osa (Trithorax group protein osa) in Drosophila melanogaster [Q8IN94]

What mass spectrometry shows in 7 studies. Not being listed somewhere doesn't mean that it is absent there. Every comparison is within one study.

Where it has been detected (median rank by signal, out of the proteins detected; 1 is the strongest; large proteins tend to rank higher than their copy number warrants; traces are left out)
S2R+ cells | no. 1000 of 4200 (1 study)
preblastoderm embryo extract | no. 1400 of 2500 (1 study)
head | no. 2700 of 5800 (2 studies, 2400 to 3100)
prepupa | no. 4200 of 6900 (1 study)

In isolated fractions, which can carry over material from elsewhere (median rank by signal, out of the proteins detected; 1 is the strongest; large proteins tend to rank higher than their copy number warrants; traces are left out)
Kc167 cells, nucleus | no. 450 of 3600 (1 study)
embryo, nucleus | no. 950 of 3600 (1 study)